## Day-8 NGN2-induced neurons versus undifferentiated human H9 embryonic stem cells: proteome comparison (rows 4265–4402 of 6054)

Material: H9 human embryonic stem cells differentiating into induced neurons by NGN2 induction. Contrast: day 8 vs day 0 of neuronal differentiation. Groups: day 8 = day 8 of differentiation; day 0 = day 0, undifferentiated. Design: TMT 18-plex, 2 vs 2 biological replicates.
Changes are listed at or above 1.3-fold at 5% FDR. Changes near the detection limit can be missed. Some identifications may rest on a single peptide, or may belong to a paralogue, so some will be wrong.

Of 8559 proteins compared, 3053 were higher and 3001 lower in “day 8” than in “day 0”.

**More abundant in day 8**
gene,protein id,protein,fold change,same direction in
SLC35E2B,P0CK96,Solute carrier family 35 member E2B,1.7-fold,2/2
IGF2BP1,Q9NZI8,Insulin-like growth factor 2 mRNA-binding protein 1,1.7-fold,2/2
HEXA,P06865,Beta-hexosaminidase subunit alpha,1.7-fold,2/2
BAZ2B,Q9UIF8,Bromodomain adjacent to zinc finger domain protein 2B,1.7-fold,2/2
PPARD,Q03181,Peroxisome proliferator-activated receptor delta,1.7-fold,2/2
ZNF423,Q2M1K9,Zinc finger protein 423,1.7-fold,2/2
LIN28B,Q6ZN17,Protein lin-28 homolog B,1.7-fold,2/2
GRK2,P25098,Beta-adrenergic receptor kinase 1,1.7-fold,2/2
SKI,P12755,Ski oncogene,1.7-fold,2/2
TFG,Q92734,Protein TFG,1.7-fold,2/2
HACD3,Q9P035,Very-long-chain (3R)-3-hydroxyacyl-CoA dehydratase 3,1.6-fold,2/2
SKP1,P63208,S-phase kinase-associated protein 1,1.6-fold,2/2
GOLGA1,Q92805,Golgin subfamily A member 1,1.6-fold,2/2
CDC42EP2,O14613,Cdc42 effector protein 2,1.6-fold,2/2
RAB29,O14966,Ras-related protein Rab-7L1,1.6-fold,2/2
CTDNEP1,O95476,CTD nuclear envelope phosphatase 1,1.6-fold,2/2
C8orf82,Q6P1X6,UPF0598 protein C8orf82,1.6-fold,2/2
ADAM22,Q9P0K1,Disintegrin and metalloproteinase domain-containing protein 22,1.6-fold,2/2
PTP4A1,Q93096,Protein tyrosine phosphatase type IVA 1,1.6-fold,2/2
POLB,P06746,DNA polymerase beta,1.6-fold,2/2
KAT6A,Q92794,Histone acetyltransferase KAT6A,1.6-fold,2/2
DYRK1A,Q13627,Dual specificity tyrosine-phosphorylation-regulated kinase 1A,1.6-fold,2/2
DDRGK1,Q96HY6,DDRGK domain-containing protein 1,1.6-fold,2/2
TFDP2,Q14188,Transcription factor Dp-2,1.6-fold,2/2
KCNT1,Q5JUK3,Potassium channel subfamily T member 1,1.6-fold,2/2
TJP1,Q07157,Tight junction protein 1,1.6-fold,2/2
SHOC2,Q9UQ13,Leucine-rich repeat protein SHOC-2,1.6-fold,2/2
LSM3,P62310,U6 snRNA-associated Sm-like protein LSm3,1.6-fold,2/2
NUMBL,Q9Y6R0,Numb-like protein,1.6-fold,2/2
ZSWIM8,A7E2V4,Zinc finger SWIM domain-containing protein 8,1.6-fold,2/2
LMNB1,P20700,Lamin-B1,1.6-fold,2/2
ZFYVE9,O95405,Zinc finger FYVE domain-containing protein 9,1.6-fold,2/2
USP11,P51784,Ubiquitin carboxyl-terminal hydrolase 11,1.6-fold,2/2
SELENOM,Q8WWX9,Selenoprotein M,1.6-fold,2/2
WDR7,Q9Y4E6,WD repeat-containing protein 7,1.6-fold,2/2
BCHE,P06276,Cholinesterase,1.6-fold,2/2
SENP5,Q96HI0,Sentrin-specific protease 5,1.6-fold,2/2
ISOC1,Q96CN7,Isochorismatase domain-containing protein 1,1.6-fold,2/2
AP1S1,P61966,AP-1 complex subunit sigma-1A,1.6-fold,2/2
SERGEF,Q9UGK8,Secretion-regulating guanine nucleotide exchange factor,1.6-fold,2/2
INSM1,Q01101,Insulinoma-associated protein 1,1.6-fold,2/2
DENND4B,O75064,DENN domain-containing protein 4B,1.6-fold,2/2
TGM2,P21980,Protein-glutamine gamma-glutamyltransferase 2,1.6-fold,2/2
TARS3,A2RTX5,"Threonine--tRNA ligase 2, cytoplasmic",1.6-fold,2/2
PUS10,Q3MIT2,tRNA pseudouridine synthase Pus10,1.6-fold,2/2
LMLN,Q96KR4,Leishmanolysin-like peptidase,1.6-fold,2/2
STRIP2,Q9ULQ0,Striatin-interacting protein 2,1.6-fold,2/2
BLMH,Q13867,Bleomycin hydrolase,1.6-fold,2/2
ARL5A,Q9Y689,ADP-ribosylation factor-like protein 5A,1.6-fold,2/2
TNIP1,Q15025,TNFAIP3-interacting protein 1,1.6-fold,2/2
TLE5,Q08117,TLE family member 5,1.6-fold,2/2
NDUFA9,Q16795,"NADH dehydrogenase [ubiquinone] 1 alpha subcomplex subunit 9, mitochondrial",1.6-fold,2/2
GJC1,P36383,Gap junction gamma-1 protein,1.6-fold,2/2
KLF12,Q9Y4X4,Krueppel-like factor 12,1.6-fold,2/2
ZBED4,O75132,Zinc finger BED domain-containing protein 4,1.6-fold,2/2
ZCCHC14,A0A590UJW6,"Isoform of Q8WYQ9, Zinc finger CCHC domain-containing protein 14",1.6-fold,2/2
PCDHB10,Q9UN67,Protocadherin beta-10,1.6-fold,2/2
ADO,Q96SZ5,2-aminoethanethiol dioxygenase,1.6-fold,2/2
KLHL11,Q9NVR0,Kelch-like protein 11,1.6-fold,2/2
ANKRD49,Q8WVL7,Ankyrin repeat domain-containing protein 49,1.6-fold,2/2
STARD3,Q14849,StAR-related lipid transfer protein 3,1.6-fold,2/2
MAPK7,Q13164,Mitogen-activated protein kinase 7,1.6-fold,2/2
MAP1B,P46821,Microtubule-associated protein 1B,1.6-fold,2/2
SYTL1,Q8IYJ3,Synaptotagmin-like protein 1,1.6-fold,2/2
NPEPPS,P55786,Puromycin-sensitive aminopeptidase,1.6-fold,2/2
TECPR2,O15040,Tectonin beta-propeller repeat-containing protein 2,1.6-fold,2/2
MIGA2,Q7L4E1,Mitoguardin 2,1.6-fold,2/2
SNAP29,O95721,Synaptosomal-associated protein 29,1.6-fold,2/2
BIN3,Q9NQY0,Bridging integrator 3,1.6-fold,2/2

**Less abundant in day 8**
gene,protein id,description,fold change,same direction in
ATP5MF-PTCD1,G3V325,"ATP5MF-PTCD1 readthrough, ATP5MF-PTCD1 readthrough",1.6-fold,2/2
CKMT1A,P12532,"Creatine kinase U-type, mitochondrial",1.6-fold,2/2
RALA,P11233,Ras-related protein Ral-A,1.6-fold,2/2
IK,Q13123,Protein Red,1.6-fold,2/2
MRPS28,Q9Y2Q9,Small ribosomal subunit protein bS1m,1.6-fold,2/2
NECAP2,Q9NVZ3,Adaptin ear-binding coat-associated protein 2,1.6-fold,2/2
NCOA4,Q13772,Nuclear receptor coactivator 4,1.6-fold,2/2
CERS2,Q96G23,Ceramide synthase 2,1.6-fold,2/2
MAML1,Q92585,Mastermind-like protein 1,1.6-fold,2/2
ARMC9,Q7Z3E5,LisH domain-containing protein ARMC9,1.6-fold,2/2
MRPS7,Q9Y2R9,Small ribosomal subunit protein uS7m,1.6-fold,2/2
ACVR2B,Q13705,Activin receptor type-2B,1.6-fold,2/2
RFC5,P40937,Replication factor C subunit 5,1.6-fold,2/2
RRM2,P31350,Ribonucleoside-diphosphate reductase subunit M2,1.6-fold,2/2
KIAA1143,Q96AT1,Uncharacterized protein KIAA1143,1.6-fold,2/2
JADE3,Q92613,Protein Jade-3,1.6-fold,2/2
ANKRD17,O75179,Ankyrin repeat domain-containing protein 17,1.6-fold,2/2
FBXO21,O94952,F-box only protein 21,1.6-fold,2/2
NSUN2,Q08J23,RNA cytosine C(5)-methyltransferase NSUN2,1.6-fold,2/2
TTI1,O43156,TELO2-interacting protein 1 homolog,1.6-fold,2/2
TBC1D15,Q8TC07,TBC1 domain family member 15,1.6-fold,2/2
NEIL3,Q8TAT5,Endonuclease 8-like 3,1.6-fold,2/2
EPRS1,P07814,Bifunctional glutamate/proline--tRNA ligase,1.6-fold,2/2
SYS1,Q8N2H4,Protein SYS1 homolog,1.6-fold,2/2
SERPINB9,P50453,Serpin B9,1.6-fold,2/2
TUBE1,Q9UJT0,Tubulin epsilon chain,1.6-fold,2/2
PFKFB2,O60825,"6-phosphofructo-2-kinase/fructose-2,6-bisphosphatase 2",1.6-fold,2/2
TMA7,Q9Y2S6,Translation machinery-associated protein 7,1.6-fold,2/2
CDC73,Q6P1J9,Parafibromin,1.6-fold,2/2
SLIRP,Q9GZT3,"SRA stem-loop-interacting RNA-binding protein, mitochondrial",1.6-fold,2/2
TCEAL9,Q9UHQ7,Transcription elongation factor A protein-like 9,1.6-fold,2/2
QRICH1,Q2TAL8,Transcriptional regulator QRICH1,1.6-fold,2/2
DENND10,Q8TCE6,DENN domain-containing protein 10,1.6-fold,2/2
MLF2,Q15773,Myeloid leukemia factor 2,1.6-fold,2/2
CDC40,O60508,Pre-mRNA-processing factor 17,1.6-fold,2/2
BRINP1,O60477,BMP/retinoic acid-inducible neural-specific protein 1,1.6-fold,2/2
ANTKMT,Q9BQD7,Adenine nucleotide translocase lysine N-methyltransferase,1.6-fold,2/2
PALD1,Q9ULE6,Paladin,1.6-fold,2/2
SNAP47,Q5SQN1,Synaptosomal-associated protein 47,1.6-fold,2/2
CPSF2,Q9P2I0,Cleavage and polyadenylation specificity factor subunit 2,1.6-fold,2/2
SYNCRIP,O60506,Heterogeneous nuclear ribonucleoprotein Q,1.6-fold,2/2
ZMYM1,Q5SVZ6,Zinc finger MYM-type protein 1,1.6-fold,2/2
EIF4A1,P60842,Eukaryotic initiation factor 4A-I,1.6-fold,2/2
THOC5,Q13769,THO complex subunit 5,1.6-fold,2/2
EIF1AD,Q8N9N8,Probable RNA-binding protein EIF1AD,1.6-fold,2/2
UBN2,Q6ZU65,Ubinuclein-2,1.6-fold,2/2
COA7,Q96BR5,Cytochrome c oxidase assembly factor 7,1.6-fold,2/2
HYCC1,Q9BYI3,Hyccin,1.6-fold,2/2
PHAX,Q9H814,Phosphorylated adapter RNA export protein,1.6-fold,2/2
USP10,Q14694,Ubiquitin carboxyl-terminal hydrolase 10,1.6-fold,2/2
RPL12,P30050,Large ribosomal subunit protein uL11,1.6-fold,2/2
MAP3K4,Q9Y6R4,Mitogen-activated protein kinase kinase kinase 4,1.6-fold,2/2
JAG1,P78504,Protein jagged-1,1.6-fold,2/2
PIBF1,Q8WXW3,Progesterone-induced-blocking factor 1,1.6-fold,2/2
TXNDC5,Q8NBS9,Thioredoxin domain-containing protein 5,1.6-fold,2/2
ZNF8,P17098,Zinc finger protein 8,1.6-fold,2/2
ECHDC3,Q96DC8,"Enoyl-CoA hydratase domain-containing protein 3, mitochondrial",1.6-fold,2/2
SMYD5,Q6GMV2,Protein-lysine N-trimethyltransferase SMYD5,1.6-fold,2/2
CCDC47,Q96A33,PAT complex subunit CCDC47,1.6-fold,2/2
CSPG4,Q6UVK1,Chondroitin sulfate proteoglycan 4,1.6-fold,2/2
YARS2,Q9Y2Z4,"Tyrosine--tRNA ligase, mitochondrial",1.6-fold,2/2
RPL10A,P62906,Large ribosomal subunit protein uL1,1.6-fold,2/2
QKI,Q96PU8,KH domain-containing RNA-binding protein QKI,1.6-fold,2/2
INF2,Q27J81,Inverted formin-2,1.6-fold,2/2
IARS1,P41252,"Isoleucine--tRNA ligase, cytoplasmic",1.6-fold,2/2
CLK1,P49759,Dual specificity protein kinase CLK1,1.6-fold,2/2
ECHDC1,Q9NTX5,Ethylmalonyl-CoA decarboxylase,1.6-fold,2/2
BAG2,O95816,BAG family molecular chaperone regulator 2,1.6-fold,2/2
KDM6A,O15550,Lysine-specific demethylase 6A,1.6-fold,2/2